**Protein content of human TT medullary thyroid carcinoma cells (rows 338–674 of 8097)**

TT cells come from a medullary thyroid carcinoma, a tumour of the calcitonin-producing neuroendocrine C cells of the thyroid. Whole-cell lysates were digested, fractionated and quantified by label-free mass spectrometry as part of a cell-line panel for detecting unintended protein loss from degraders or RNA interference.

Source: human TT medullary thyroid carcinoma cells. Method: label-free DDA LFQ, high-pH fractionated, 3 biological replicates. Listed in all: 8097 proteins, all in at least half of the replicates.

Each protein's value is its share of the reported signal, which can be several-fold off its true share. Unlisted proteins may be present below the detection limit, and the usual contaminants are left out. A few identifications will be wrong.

| rank | symbol | protein id | protein | amount (ppm) |
| --- | --- | --- | --- | --- |
| 338 | FLNB | O75369 | Filamin-B | 570 |
| 339 | NME2 | P22392 | Nucleoside diphosphate kinase B | 570 |
| 340 | RANBP2 | P49792 | E3 SUMO-protein ligase RanBP2 | 560 |
| 341 | SLC25A11 | Q02978 | Mitochondrial 2-oxoglutarate/malate carrier protein | 560 |
| 342 | HSD17B4 | P51659 | Peroxisomal multifunctional enzyme type 2 | 560 |
| 343 | PCYOX1 | Q9UHG3 | Prenylcysteine oxidase 1 | 560 |
| 344 | H1-4 | P10412 | Histone H1.4 | 560 |
| 345 | TOMM70 | O94826 | Mitochondrial import receptor subunit TOM70 | 560 |
| 346 | DDX21 | Q9NR30 | Nucleolar RNA helicase 2 | 560 |
| 347 | WDR1 | O75083 | WD repeat-containing protein 1 | 550 |
| 348 | CHD4 | Q14839 | Chromodomain-helicase-DNA-binding protein 4 | 550 |
| 349 | TFRC | P02786 | Transferrin receptor protein 1 | 550 |
| 350 | CALCA | P01258 | Calcitonin | 550 |
| 351 | MCM7 | P33993 | DNA replication licensing factor MCM7 | 540 |
| 352 | ATP5PD | O75947 | ATP synthase peripheral stalk subunit d, mitochondrial | 540 |
| 353 | RPS2 | P15880 | Small ribosomal subunit protein uS5 | 540 |
| 354 | USP7 | Q93009 | Ubiquitin carboxyl-terminal hydrolase 7 | 540 |
| 355 | USO1 | O60763 | General vesicular transport factor p115 | 540 |
| 356 | H1-0 | P07305 | Histone H1.0 | 540 |
| 357 | CRABP2 | P29373 | Cellular retinoic acid-binding protein 2 | 540 |
| 358 | C1QBP | Q07021 | Complement component 1 Q subcomponent-binding protein, mitochondrial | 530 |
| 359 | CORO1A | P31146 | Coronin-1A | 530 |
| 360 | MAPRE1 | Q15691 | Microtubule-associated protein RP/EB family member 1 | 520 |
| 361 | PSMC2 | P35998 | 26S proteasome regulatory subunit 7 | 520 |
| 362 | MTDH | Q86UE4 | Protein LYRIC | 520 |
| 363 | PGD | P52209 | 6-phosphogluconate dehydrogenase, decarboxylating | 520 |
| 364 | CNDP2 | Q96KP4 | Cytosolic non-specific dipeptidase | 520 |
| 365 | RTCB | Q9Y3I0 | RNA-splicing ligase RtcB homolog | 520 |
| 366 | PRPF19 | Q9UMS4 | Pre-mRNA-processing factor 19 | 520 |
| 367 | MCM3 | P25205 | DNA replication licensing factor MCM3 | 520 |
| 368 | SF3B2 | Q13435 | Splicing factor 3B subunit 2 | 520 |
| 369 | NUP210 | Q8TEM1 | Nuclear pore membrane glycoprotein 210 | 520 |
| 370 | RPL14 | P50914 | Large ribosomal subunit protein eL14 | 510 |
| 371 | GAP43 | P17677 | Neuromodulin | 510 |
| 372 | SCRIB | Q14160 | Protein scribble homolog | 510 |
| 373 | UPF1 | Q92900 | Regulator of nonsense transcripts 1 | 510 |
| 374 | RBM14 | Q96PK6 | RNA-binding protein 14 | 510 |
| 375 | COPB2 | P35606 | Coatomer subunit beta' | 510 |
| 376 | PCBP2 | Q15366 | Poly(rC)-binding protein 2 | 510 |
| 377 | S100A6 | P06703 | Protein S100-A6 | 510 |
| 378 | MCM5 | P33992 | DNA replication licensing factor MCM5 | 510 |
| 379 | XPO1 | O14980 | Exportin-1 | 510 |
| 380 | TUBB8/TUBB8B | Q3ZCM7 | Tubulin beta-8 chain | 500 |
| 381 | PUF60 | Q9UHX1 | Poly(U)-binding-splicing factor PUF60 | 500 |
| 382 | ECHS1 | P30084 | Enoyl-CoA hydratase, mitochondrial | 500 |
| 383 | TMPO | P42166 | Lamina-associated polypeptide 2, isoform alpha | 500 |
| 384 | HSD17B11 | Q8NBQ5 | Estradiol 17-beta-dehydrogenase 11 | 500 |
| 385 | TPM4 | P67936 | Tropomyosin alpha-4 chain | 500 |
| 386 | RPS18 | P62269 | Small ribosomal subunit protein uS13 | 500 |
| 387 | MIA3 | Q5JRA6 | Transport and Golgi organization protein 1 homolog | 500 |
| 388 | ACAT1 | P24752 | Acetyl-CoA acetyltransferase, mitochondrial | 500 |
| 389 | INA | Q16352 | Alpha-internexin | 500 |
| 390 | SUCLA2 | Q9P2R7 | Succinate--CoA ligase [ADP-forming] subunit beta, mitochondrial | 500 |
| 391 | PPP1CA | P62136 | Serine/threonine-protein phosphatase PP1-alpha catalytic subunit | 500 |
| 392 | GMPS | P49915 | GMP synthase [glutamine-hydrolyzing] | 500 |
| 393 | CYC1 | P08574 | Cytochrome c1, heme protein, mitochondrial | 500 |
| 394 | UBA2 | Q9UBT2 | SUMO-activating enzyme subunit 2 | 500 |
| 395 | RSL1D1 | O76021 | Ribosomal L1 domain-containing protein 1 | 490 |
| 396 | RPL5 | P46777 | Large ribosomal subunit protein uL18 | 490 |
| 397 | RPS14 | P62263 | Small ribosomal subunit protein uS11 | 490 |
| 398 | FUS | P35637 | RNA-binding protein FUS | 490 |
| 399 | PSMD1 | Q99460 | 26S proteasome non-ATPase regulatory subunit 1 | 490 |
| 400 | ALCAM | Q13740 | CD166 antigen | 490 |
| 401 | NOP56 | O00567 | Nucleolar protein 56 | 490 |
| 402 | NAPRT | Q6XQN6 | Nicotinate phosphoribosyltransferase | 490 |
| 403 | SMARCA5 | O60264 | SWI/SNF-related matrix-associated actin-dependent regulator of chromatin subfamily A member 5 | 490 |
| 404 | IARS2 | Q9NSE4 | Isoleucine--tRNA ligase, mitochondrial | 490 |
| 405 | GFM1 | Q96RP9 | Elongation factor G, mitochondrial | 480 |
| 406 | ATP5PB | P24539 | ATP synthase peripheral stalk subunit b, mitochondrial | 480 |
| 407 | ALDH9A1 | P49189 | 4-trimethylaminobutyraldehyde dehydrogenase | 480 |
| 408 | MYL12A/MYL12B | P19105 | Myosin regulatory light chain 12A | 480 |
| 409 | MCM6 | Q14566 | DNA replication licensing factor MCM6 | 480 |
| 410 | CAPN1 | P07384 | Calpain-1 catalytic subunit | 480 |
| 411 | SMARCC2 | Q8TAQ2 | SWI/SNF complex subunit SMARCC2 | 470 |
| 412 | CCAR2 | Q8N163 | Cell cycle and apoptosis regulator protein 2 | 470 |
| 413 | KHSRP | Q92945 | Far upstream element-binding protein 2 | 470 |
| 414 | DDX3X | O00571 | ATP-dependent RNA helicase DDX3X | 470 |
| 415 | SSB | P05455 | Lupus La protein | 470 |
| 416 | DLST | P36957 | Dihydrolipoyllysine-residue succinyltransferase component of 2-oxoglutarate dehydrogenase complex, mitochondrial | 470 |
| 417 | ECI1 | P42126 | Enoyl-CoA delta isomerase 1, mitochondrial | 470 |
| 418 | SLC3A2 | P08195 | Amino acid transporter heavy chain SLC3A2 | 470 |
| 419 | HPGD | P15428 | 15-hydroxyprostaglandin dehydrogenase [NAD(+)] | 470 |
| 420 | RPL10A | P62906 | Large ribosomal subunit protein uL1 | 470 |
| 421 | ME2 | P23368 | NAD-dependent malic enzyme, mitochondrial | 470 |
| 422 | SF3A1 | Q15459 | Splicing factor 3A subunit 1 | 460 |
| 423 | PYGB | P11216 | Glycogen phosphorylase, brain form | 460 |
| 424 | CTTN | Q14247 | Src substrate cortactin | 460 |
| 425 | GALNT2 | Q10471 | Polypeptide N-acetylgalactosaminyltransferase 2 | 460 |
| 426 | AKR1B1 | P15121 | Aldo-keto reductase family 1 member B1 | 460 |
| 427 | CALM3/CALM2/CALM1 | P0DP25 | Calmodulin-3 | 460 |
| 428 | PCMT1 | P22061 | Protein-L-isoaspartate(D-aspartate) O-methyltransferase | 460 |
| 429 | PSMC5 | P62195 | 26S proteasome regulatory subunit 8 | 460 |
| 430 | SF3B3 | Q15393 | Splicing factor 3B subunit 3 | 460 |
| 431 | CKAP5 | Q14008 | Cytoskeleton-associated protein 5 | 460 |
| 432 | RPS8 | P62241 | Small ribosomal subunit protein eS8 | 460 |
| 433 | SMARCA4 | P51532 | SWI/SNF-related matrix-associated actin-dependent regulator of chromatin subfamily A member 4 | 450 |
| 434 | PPA1 | Q15181 | Inorganic pyrophosphatase | 450 |
| 435 | ACTR1A | P61163 | Alpha-centractin | 450 |
| 436 | SCFD1 | Q8WVM8 | Sec1 family domain-containing protein 1 | 450 |
| 437 | ADAR | P55265 | Double-stranded RNA-specific adenosine deaminase | 450 |
| 438 | PSMD3 | O43242 | 26S proteasome non-ATPase regulatory subunit 3 | 450 |
| 439 | PAM | P19021 | Peptidyl-glycine alpha-amidating monooxygenase | 450 |
| 440 | HINT1 | P49773 | Adenosine 5'-monophosphoramidase HINT1 | 450 |
| 441 | NCAM1 | P13591 | Neural cell adhesion molecule 1 | 440 |
| 442 | UBR4 | Q5T4S7 | E3 ubiquitin-protein ligase UBR4 | 440 |
| 443 | STMN1 | P16949 | Stathmin | 440 |
| 444 | NASP | P49321 | Nuclear autoantigenic sperm protein | 440 |
| 445 | TMED10 | P49755 | Transmembrane emp24 domain-containing protein 10 | 440 |
| 446 | LRPAP1 | P30533 | Alpha-2-macroglobulin receptor-associated protein | 440 |
| 447 | SCG2 | P13521 | Secretogranin-2 | 440 |
| 448 | LRBA | P50851 | Lipopolysaccharide-responsive and beige-like anchor protein | 440 |
| 449 | FLOT2 | Q14254 | Flotillin-2 | 440 |
| 450 | UQCRC2 | P22695 | Cytochrome b-c1 complex subunit 2, mitochondrial | 440 |
| 451 | DNAJB11 | Q9UBS4 | DnaJ homolog subfamily B member 11 | 440 |
| 452 | EIF3L | Q9Y262 | Eukaryotic translation initiation factor 3 subunit L | 440 |
| 453 | DDX17 | Q92841 | Probable ATP-dependent RNA helicase DDX17 | 430 |
| 454 | PSAP | P07602 | Prosaposin | 430 |
| 455 | CAD | P27708 | Multifunctional protein CAD | 430 |
| 456 | RPS10/RPS10P5 | P46783 | Small ribosomal subunit protein eS10 | 430 |
| 457 | TUBB | P07437 | Tubulin beta chain | 430 |
| 458 | ACIN1 | Q9UKV3 | Apoptotic chromatin condensation inducer in the nucleus | 430 |
| 459 | ANXA7 | P20073 | Annexin A7 | 430 |
| 460 | NARS1 | O43776 | Asparagine--tRNA ligase, cytoplasmic | 430 |
| 461 | MCM4 | P33991 | DNA replication licensing factor MCM4 | 430 |
| 462 | TBCA | O75347 | Tubulin-specific chaperone A | 430 |
| 463 | YBX1 | P67809 | Y-box-binding protein 1 | 430 |
| 464 | EEA1 | Q15075 | Early endosome antigen 1 | 430 |
| 465 | GART | P22102 | Trifunctional purine biosynthetic protein adenosine-3 | 430 |
| 466 | ERO1A | Q96HE7 | ERO1-like protein alpha | 430 |
| 467 | IPO5 | O00410 | Importin-5 | 430 |
| 468 | PSMA7 | O14818 | Proteasome subunit alpha type-7 | 420 |
| 469 | RPL3 | P39023 | Large ribosomal subunit protein uL3 | 420 |
| 470 | AP1B1 | Q10567 | AP-1 complex subunit beta-1 | 420 |
| 471 | SCARB2 | Q14108 | Lysosome membrane protein 2 | 420 |
| 472 | EIF3B | P55884 | Eukaryotic translation initiation factor 3 subunit B | 420 |
| 473 | PSMC1 | P62191 | 26S proteasome regulatory subunit 4 | 420 |
| 474 | RPS6 | P62753 | Small ribosomal subunit protein eS6 | 420 |
| 475 | MVP | Q14764 | Major vault protein | 420 |
| 476 | TKFC | Q3LXA3 | Triokinase/FMN cyclase | 420 |
| 477 | RUVBL1 | Q9Y265 | RuvB-like 1 | 420 |
| 478 | MOGS | Q13724 | Mannosyl-oligosaccharide glucosidase | 420 |
| 479 | DHRS7 | Q9Y394 | Dehydrogenase/reductase SDR family member 7 | 410 |
| 480 | NOMO2/NOMO3 | Q5JPE7 | BOS complex subunit NOMO2 | 410 |
| 481 | PSMA6 | P60900 | Proteasome subunit alpha type-6 | 410 |
| 482 | TUBA4A | P68366 | Tubulin alpha-4A chain | 410 |
| 483 | ALDH3A2 | P51648 | Aldehyde dehydrogenase family 3 member A2 | 410 |
| 484 | VPS35 | Q96QK1 | Vacuolar protein sorting-associated protein 35 | 410 |
| 485 | ZNF638 | Q14966 | Zinc finger protein 638 | 410 |
| 486 | NUTF2 | P61970 | Nuclear transport factor 2 | 410 |
| 487 | PDS5B | Q9NTI5 | Sister chromatid cohesion protein PDS5 homolog B | 410 |
| 488 | IPO7 | O95373 | Importin-7 | 410 |
| 489 | ACO1 | P21399 | Cytoplasmic aconitate hydratase | 410 |
| 490 | HNRNPUL1 | Q9BUJ2 | Heterogeneous nuclear ribonucleoprotein U-like protein 1 | 400 |
| 491 | RPL12 | P30050 | Large ribosomal subunit protein uL11 | 400 |
| 492 | PSME2 | Q9UL46 | Proteasome activator complex subunit 2 | 400 |
| 493 | IDH3A | P50213 | Isocitrate dehydrogenase [NAD] subunit alpha, mitochondrial | 400 |
| 494 | RSF1 | Q96T23 | Remodeling and spacing factor 1 | 400 |
| 495 | CAT | P04040 | Catalase | 400 |
| 496 | DKC1 | O60832 | H/ACA ribonucleoprotein complex subunit DKC1 | 400 |
| 497 | MYEF2 | Q9P2K5 | Myelin expression factor 2 | 400 |
| 498 | SCP2 | P22307 | Sterol carrier protein 2 | 400 |
| 499 | RPL38 | P63173 | Large ribosomal subunit protein eL38 | 400 |
| 500 | RPS20 | P60866 | Small ribosomal subunit protein uS10 | 400 |
| 501 | COX4I1 | P13073 | Cytochrome c oxidase subunit 4 isoform 1, mitochondrial | 390 |
| 502 | MCM2 | P49736 | DNA replication licensing factor MCM2 | 390 |
| 503 | TAGLN2 | P37802 | Transgelin-2 | 390 |
| 504 | ARHGEF2 | Q92974 | Rho guanine nucleotide exchange factor 2 | 390 |
| 505 | TIMM44 | O43615 | Mitochondrial import inner membrane translocase subunit TIM44 | 390 |
| 506 | GLUD1 | P00367 | Glutamate dehydrogenase 1, mitochondrial | 390 |
| 507 | CORO1B | Q9BR76 | Coronin-1B | 390 |
| 508 | HUWE1 | Q7Z6Z7 | E3 ubiquitin-protein ligase HUWE1 | 390 |
| 509 | SH3BGRL | O75368 | Adapter SH3BGRL | 390 |
| 510 | RAB10 | P61026 | Ras-related protein Rab-10 | 390 |
| 511 | RNH1 | P13489 | Ribonuclease inhibitor | 390 |
| 512 | FEN1 | P39748 | Flap endonuclease 1 | 390 |
| 513 | HADH | Q16836 | Hydroxyacyl-coenzyme A dehydrogenase, mitochondrial | 390 |
| 514 | DECR1 | Q16698 | 2,4-dienoyl-CoA reductase [(3E)-enoyl-CoA-producing], mitochondrial | 390 |
| 515 | SEPTIN11 | Q9NVA2 | Septin-11 | 390 |
| 516 | EIF5B | O60841 | Eukaryotic translation initiation factor 5B | 380 |
| 517 | SSBP1 | Q04837 | Single-stranded DNA-binding protein, mitochondrial | 380 |
| 518 | GPD2 | P43304 | Glycerol-3-phosphate dehydrogenase, mitochondrial | 380 |
| 519 | TMED7 | Q9Y3B3 | Transmembrane emp24 domain-containing protein 7 | 380 |
| 520 | SYNE2 | Q8WXH0 | Nesprin-2 | 380 |
| 521 | PDHA1 | P08559 | Pyruvate dehydrogenase E1 component subunit alpha, somatic form, mitochondrial | 380 |
| 522 | GATD3 | P0DPI2 | Glutamine amidotransferase-like class 1 domain-containing protein 3, mitochondrial | 380 |
| 523 | SERBP1 | Q8NC51 | SERPINE1 mRNA-binding protein 1 | 380 |
| 524 | AKR7A3 | O95154 | Aldo-keto reductase family 7 member A3 | 380 |
| 525 | ACAA2 | P42765 | 3-ketoacyl-CoA thiolase, mitochondrial | 380 |
| 526 | HPCAL1 | P37235 | Hippocalcin-like protein 1 | 380 |
| 527 | RPS17 | P08708 | Small ribosomal subunit protein eS17 | 380 |
| 528 | MAPK1 | P28482 | Mitogen-activated protein kinase 1 | 380 |
| 529 | CYB5R1 | Q9UHQ9 | NADH-cytochrome b5 reductase 1 | 380 |
| 530 | AKR1A1 | P14550 | Aldo-keto reductase family 1 member A1 | 380 |
| 531 | DEK | P35659 | Protein DEK | 380 |
| 532 | PSMC3 | P17980 | 26S proteasome regulatory subunit 6A | 370 |
| 533 | ATP1B1 | P05026 | Sodium/potassium-transporting ATPase subunit beta-1 | 370 |
| 534 | NAP1L1 | P55209 | Nucleosome assembly protein 1-like 1 | 370 |
| 535 | SEPTIN2 | Q15019 | Septin-2 | 370 |
| 536 | ANP32A | P39687 | Acidic leucine-rich nuclear phosphoprotein 32 family member A | 370 |
| 537 | SEC63 | Q9UGP8 | Translocation protein SEC63 homolog | 370 |
| 538 | CNPY2 | Q9Y2B0 | Protein canopy homolog 2 | 370 |
| 539 | NOP58 | Q9Y2X3 | Nucleolar protein 58 | 370 |
| 540 | HNRNPA0 | Q13151 | Heterogeneous nuclear ribonucleoprotein A0 | 370 |
| 541 | QARS1 | P47897 | Glutamine--tRNA ligase | 360 |
| 542 | MYO1C | O00159 | Unconventional myosin-Ic | 360 |
| 543 | TXNDC5 | Q8NBS9 | Thioredoxin domain-containing protein 5 | 360 |
| 544 | DCLK1 | O15075 | Serine/threonine-protein kinase DCLK1 | 360 |
| 545 | SFN | P31947 | 14-3-3 protein sigma | 360 |
| 546 | TRIP11 | Q15643 | Thyroid receptor-interacting protein 11 | 360 |
| 547 | AP2A1 | O95782 | AP-2 complex subunit alpha-1 | 360 |
| 548 | FLOT1 | O75955 | Flotillin-1 | 360 |
| 549 | FKBP10 | Q96AY3 | Peptidyl-prolyl cis-trans isomerase FKBP10 | 360 |
| 550 | THRAP3 | Q9Y2W1 | Thyroid hormone receptor-associated protein 3 | 360 |
| 551 | POR | P16435 | NADPH--cytochrome P450 reductase | 360 |
| 552 | NAMPT | P43490 | Nicotinamide phosphoribosyltransferase | 360 |
| 553 | SRRM2 | Q9UQ35 | Serine/arginine repetitive matrix protein 2 | 360 |
| 554 | IARS1 | P41252 | Isoleucine--tRNA ligase, cytoplasmic | 360 |
| 555 | SEC23B | Q15437 | Protein transport protein Sec23B | 360 |
| 556 | TOP1 | P11387 | DNA topoisomerase 1 | 360 |
| 557 | MTCH2 | Q9Y6C9 | Mitochondrial carrier homolog 2 | 360 |
| 558 | PCNA | P12004 | Proliferating cell nuclear antigen | 350 |
| 559 | RPS25 | P62851 | Small ribosomal subunit protein eS25 | 350 |
| 560 | ACTR3 | P61158 | Actin-related protein 3 | 350 |
| 561 | IMPDH2 | P12268 | Inosine-5'-monophosphate dehydrogenase 2 | 350 |
| 562 | SEPTIN9 | Q9UHD8 | Septin-9 | 350 |
| 563 | ELAVL1 | Q15717 | ELAV-like protein 1 | 350 |
| 564 | JUP | P14923 | Junction plakoglobin | 350 |
| 565 | RPS6KA3 | P51812 | Ribosomal protein S6 kinase alpha-3 | 350 |
| 566 | PAICS | P22234 | Bifunctional phosphoribosylaminoimidazole carboxylase/phosphoribosylaminoimidazole succinocarboxamide synthetase | 350 |
| 567 | CSNK2A1/CSNK2A3 | P68400 | Casein kinase II subunit alpha | 350 |
| 568 | CACYBP | Q9HB71 | Calcyclin-binding protein | 350 |
| 569 | RPL17 | P18621 | Large ribosomal subunit protein uL22 | 350 |
| 570 | TOP2A | P11388 | DNA topoisomerase 2-alpha | 350 |
| 571 | RPL13A | P40429 | Large ribosomal subunit protein uL13 | 350 |
| 572 | PPL | O60437 | Periplakin | 350 |
| 573 | LRRC59 | Q96AG4 | Leucine-rich repeat-containing protein 59 | 350 |
| 574 | GNB2 | P62879 | Guanine nucleotide-binding protein G(I)/G(S)/G(T) subunit beta-2 | 350 |
| 575 | GARS1 | P41250 | Glycine--tRNA ligase | 350 |
| 576 | YARS1 | P54577 | Tyrosine--tRNA ligase, cytoplasmic | 340 |
| 577 | EIF3C/EIF3CL | Q99613 | Eukaryotic translation initiation factor 3 subunit C | 340 |
| 578 | HEXA | P06865 | Beta-hexosaminidase subunit alpha | 340 |
| 579 | ST13/ST13P4/ST13P5 | P50502 | Hsc70-interacting protein | 340 |
| 580 | UFL1 | O94874 | E3 UFM1-protein ligase 1 | 340 |
| 581 | DLD | P09622 | Dihydrolipoyl dehydrogenase, mitochondrial | 340 |
| 582 | ENO3 | P13929 | Beta-enolase | 340 |
| 583 | EIF4G2 | P78344 | Eukaryotic translation initiation factor 4 gamma 2 | 340 |
| 584 | PDHB | P11177 | Pyruvate dehydrogenase E1 component subunit beta, mitochondrial | 340 |
| 585 | TXNL1 | O43396 | Thioredoxin-like protein 1 | 340 |
| 586 | SON | P18583 | Protein SON | 340 |
| 587 | FXR1 | P51114 | RNA-binding protein FXR1 | 340 |
| 588 | LAP3 | P28838 | Cytosol aminopeptidase | 340 |
| 589 | PREP | P48147 | Prolyl endopeptidase | 340 |
| 590 | LETM1 | O95202 | Mitochondrial proton/calcium exchanger protein | 340 |
| 591 | ERP44 | Q9BS26 | Endoplasmic reticulum resident protein 44 | 340 |
| 592 | ARF1/ARF3 | P84077 | ADP-ribosylation factor 1 | 340 |
| 593 | DDX46 | Q7L014 | Probable ATP-dependent RNA helicase DDX46 | 340 |
| 594 | FBL | P22087 | rRNA 2'-O-methyltransferase fibrillarin | 330 |
| 595 | DDX42 | Q86XP3 | ATP-dependent RNA helicase DDX42 | 330 |
| 596 | ALDH2 | P05091 | Aldehyde dehydrogenase, mitochondrial | 330 |
| 597 | SCGN | O76038 | Secretagogin | 330 |
| 598 | GTPBP4 | Q9BZE4 | GTP-binding protein 4 | 330 |
| 599 | ARCN1 | P48444 | Coatomer subunit delta | 330 |
| 600 | DNM1L | O00429 | Dynamin-1-like protein | 330 |
| 601 | RPL27A | P46776 | Large ribosomal subunit protein uL15 | 330 |
| 602 | TNKS1BP1 | Q9C0C2 | 182 kDa tankyrase-1-binding protein | 330 |
| 603 | GNAI2 | P04899 | Guanine nucleotide-binding protein G(i) subunit alpha-2 | 330 |
| 604 | ZMPSTE24 | O75844 | CAAX prenyl protease 1 homolog | 330 |
| 605 | H2AC21 | Q8IUE6 | Histone H2A type 2-B | 330 |
| 606 | UBE2N/UBE2NL | P61088 | Ubiquitin-conjugating enzyme E2 N | 330 |
| 607 | SDHA | P31040 | Succinate dehydrogenase [ubiquinone] flavoprotein subunit, mitochondrial | 330 |
| 608 | FARSA | Q9Y285 | Phenylalanine--tRNA ligase alpha subunit | 330 |
| 609 | UGP2 | Q16851 | UTP--glucose-1-phosphate uridylyltransferase | 330 |
| 610 | PTMA | P06454 | Prothymosin alpha | 330 |
| 611 | SFXN1 | Q9H9B4 | Sideroflexin-1 | 330 |
| 612 | ANKLE2 | Q86XL3 | Ankyrin repeat and LEM domain-containing protein 2 | 330 |
| 613 | CYRIB | Q9NUQ9 | CYFIP-related Rac1 interactor B | 330 |
| 614 | LARS1 | Q9P2J5 | Leucine--tRNA ligase, cytoplasmic | 330 |
| 615 | RTN4 | Q9NQC3 | Reticulon-4 | 330 |
| 616 | RPL7 | P18124 | Large ribosomal subunit protein uL30 | 330 |
| 617 | PC | P11498 | Pyruvate carboxylase, mitochondrial | 330 |
| 618 | RHOA | P61586 | Transforming protein RhoA | 330 |
| 619 | CHGB | P05060 | Secretogranin-1 | 320 |
| 620 | LAMP1 | P11279 | Lysosome-associated membrane glycoprotein 1 | 320 |
| 621 | MKI67 | P46013 | Proliferation marker protein Ki-67 | 320 |
| 622 | NUDT21 | O43809 | Cleavage and polyadenylation specificity factor subunit 5 | 320 |
| 623 | GNS | P15586 | N-acetylglucosamine-6-sulfatase | 320 |
| 624 | MT-CO2 | P00403 | Cytochrome c oxidase subunit 2 | 320 |
| 625 | NSFL1C | Q9UNZ2 | NSFL1 cofactor p47 | 320 |
| 626 | CTNND1 | O60716 | Catenin delta-1 | 320 |
| 627 | TUBB3 | Q13509 | Tubulin beta-3 chain | 320 |
| 628 | PSMC6 | P62333 | 26S proteasome regulatory subunit 10B | 320 |
| 629 | CLU | P10909 | Clusterin | 320 |
| 630 | NDUFV1 | P49821 | NADH dehydrogenase [ubiquinone] flavoprotein 1, mitochondrial | 320 |
| 631 | PAFAH1B3 | Q15102 | Platelet-activating factor acetylhydrolase IB subunit alpha1 | 320 |
| 632 | TRA2B | P62995 | Transformer-2 protein homolog beta | 320 |
| 633 | LARP1 | Q6PKG0 | La-related protein 1 | 320 |
| 634 | EIF3G | O75821 | Eukaryotic translation initiation factor 3 subunit G | 320 |
| 635 | TECR | Q9NZ01 | Very-long-chain enoyl-CoA reductase | 320 |
| 636 | PSMD13 | Q9UNM6 | 26S proteasome non-ATPase regulatory subunit 13 | 320 |
| 637 | DNAJC3 | Q13217 | DnaJ homolog subfamily C member 3 | 320 |
| 638 | SEC11C | Q9BY50 | Signal peptidase complex catalytic subunit SEC11C | 320 |
| 639 | SRSF7 | Q16629 | Serine/arginine-rich splicing factor 7 | 310 |
| 640 | RAP1B/RAP1BL | P61224 | Ras-related protein Rap-1b | 310 |
| 641 | SNRPD1 | P62314 | Small nuclear ribonucleoprotein Sm D1 | 310 |
| 642 | DBN1 | Q16643 | Drebrin | 310 |
| 643 | RPS19 | P39019 | Small ribosomal subunit protein eS19 | 310 |
| 644 | SOD1 | P00441 | Superoxide dismutase [Cu-Zn] | 310 |
| 645 | MARCKS | P29966 | Myristoylated alanine-rich C-kinase substrate | 310 |
| 646 | CNTN1 | Q12860 | Contactin-1 | 310 |
| 647 | PSMA5 | P28066 | Proteasome subunit alpha type-5 | 310 |
| 648 | CDC42 | P60953 | Cell division control protein 42 homolog | 310 |
| 649 | OCIAD1 | Q9NX40 | OCIA domain-containing protein 1 | 310 |
| 650 | RPL35 | P42766 | Large ribosomal subunit protein uL29 | 310 |
| 651 | GNAS | P63092 | Guanine nucleotide-binding protein G(s) subunit alpha isoforms short | 310 |
| 652 | AGPS | O00116 | Alkyldihydroxyacetonephosphate synthase, peroxisomal | 310 |
| 653 | ETF1 | P62495 | Eukaryotic peptide chain release factor subunit 1 | 310 |
| 654 | AFG3L2 | Q9Y4W6 | Mitochondrial inner membrane m-AAA protease component AFG3L2 | 310 |
| 655 | H1-10 | Q92522 | Histone H1.10 | 310 |
| 656 | TMED4 | Q7Z7H5 | Transmembrane emp24 domain-containing protein 4 | 310 |
| 657 | ACOX1 | Q15067 | Peroxisomal acyl-coenzyme A oxidase 1 | 310 |
| 658 | SARNP | P82979 | SAP domain-containing ribonucleoprotein | 310 |
| 659 | SUMO3 | P55854 | Small ubiquitin-related modifier 3 | 310 |
| 660 | IDH3B | O43837 | Isocitrate dehydrogenase [NAD] subunit beta, mitochondrial | 310 |
| 661 | VAT1 | Q99536 | Synaptic vesicle membrane protein VAT-1 homolog | 310 |
| 662 | PRMT1 | Q99873 | Protein arginine N-methyltransferase 1 | 310 |
| 663 | CMAS | Q8NFW8 | N-acylneuraminate cytidylyltransferase | 310 |
| 664 | CTPS1 | P17812 | CTP synthase 1 | 300 |
| 665 | ABAT | P80404 | 4-aminobutyrate aminotransferase, mitochondrial | 300 |
| 666 | RET | P07949 | Proto-oncogene tyrosine-protein kinase receptor Ret | 300 |
| 667 | APRT | P07741 | Adenine phosphoribosyltransferase | 300 |
| 668 | ESYT2 | A0FGR8 | Extended synaptotagmin-2 | 300 |
| 669 | EDC4 | Q6P2E9 | Enhancer of mRNA-decapping protein 4 | 300 |
| 670 | GAA | P10253 | Lysosomal alpha-glucosidase | 300 |
| 671 | ACAD9 | Q9H845 | Complex I assembly factor ACAD9, mitochondrial | 300 |
| 672 | NUP155 | O75694 | Nuclear pore complex protein Nup155 | 300 |
| 673 | SYT2 | Q8N9I0 | Synaptotagmin-2 | 300 |
| 674 | MYO1D | O94832 | Unconventional myosin-Id | 300 |